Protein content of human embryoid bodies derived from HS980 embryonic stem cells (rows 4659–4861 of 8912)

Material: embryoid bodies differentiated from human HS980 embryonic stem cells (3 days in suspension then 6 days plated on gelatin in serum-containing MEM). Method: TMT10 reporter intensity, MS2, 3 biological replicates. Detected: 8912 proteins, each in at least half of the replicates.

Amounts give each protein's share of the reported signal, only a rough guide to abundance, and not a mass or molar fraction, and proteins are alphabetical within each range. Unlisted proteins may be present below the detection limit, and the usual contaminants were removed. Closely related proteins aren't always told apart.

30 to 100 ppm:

• A1BG
• ABCD1
• ACAD8
• AFG1L
• ANKRD50
• APOOL
• ARG2
• ARHGEF17
• ATG12
• ATP13A3
• BAG5
• BAZ2B
• BCL7C
• BECN1
• BIRC2
• C2orf49
• CADM1
• CCDC141
• CCDC91
• CD81
• CDC34
• CDK2AP1
• CENPH
• CEP85
• CEP97
• CERS6/CERS5
• CHCHD4
• CHST14
• CISD1
• CKS1B
• CLCN7
• CLIC3
• CLP1
• CNMD
• CNOT9
• COG8
• CPNE2
• DHCR7
• DHFR
• DHRS1
• DMD
• DNAJC16
• DNTTIP1
• DPH1
• DUS3L
• EARS2
• ELMOD2
• EMC3
• EPHA4
• EPN2
• FADS2
• FAM162A
• FAM76B
• FBXO38
• FDX1
• FGF2
• FRY
• FUCA2
• GCFC2
• GID4
• GPAT4
• GPRC5C
• GPSM1
• GSTM3
• GSTZ1
• HACD2
• HDAC5
• HIBADH
• HID1
• IGFBP7
• IGFBPL1
• ITCH
• JTB
• KCTD10
• KIF3B
• KMT2C
• LAMTOR4
• LDLRAP1
• LENG8
• LGALS8
• LIPA
• LPCAT2
• LPIN2
• LRRC42
• MACIR
• MAP3K2
• MAP4K5
• MAST2
• MAX
• MCRS1
• MED13L
• MED29
• MED4
• METTL1
• MFF
• MGLL
• MICAL2
• MICU2
• MIER1
• MINPP1
• MIS12
• MNAT1
• MRPS25
• MRPS34
• MRPS35
• MTG1
• MTHFR
• MTMR1
• MTMR10
• MYH11
• NAGA
• NDE1
• NEK7
• NFAT5
• NR2F2
• NRP1
• NT5C
• NUBPL
• NUDT2
• P3H3
• PAFAH2
• PAPPA2
• PAXBP1
• PEX1
• PGGT1B
• PHKA2
• PHLDA3
• PICK1
• PLA2G2A
• PLD2
• PLXNB1
• PM20D2
• POLR2L
• POP7
• POSTN
• PTCD1
• PTRHD1
• PWWP2A
• RAB23
• RAB3IL1
• RABGGTB
• RAD1
• RAD17
• RAD51AP1
• RANBP6
• RBCK1
• RBM38/RBM24
• RBMX2
• RCOR2
• RCOR3
• RDH14
• RIDA
• RNASEH2B
• RPP14
• SCAMP4
• SCCPDH
• SCLY
• SEC14L1
• SGPP1
• SH3BGRL2
• SH3PXD2A
• SHOC2
• SHROOM3
• SLBP
• SLC25A20
• SLC27A6
• SLC44A1
• SPARC
• STK3
• SYPL1
• TANK
• TIMELESS
• TMED3
• TMEM30A
• TMX2
• TOE1
• TOMM22
• TP53I11
• TRAPPC5
• TRAPPC9
• TRMT13
• TRMU
• TRPV2
• TSPAN6
• TTC33
• TTC5
• TXN2
• UBN2
• UBR3
• VANGL2
• VMA12
• VRK3
• WDR41
• WDR45B
• WNT6
• WRNIP1
• XXYLT1
• YIPF3
• YRDC
• ZDHHC5
• ZNF579
• ZNF608
• ZNRD2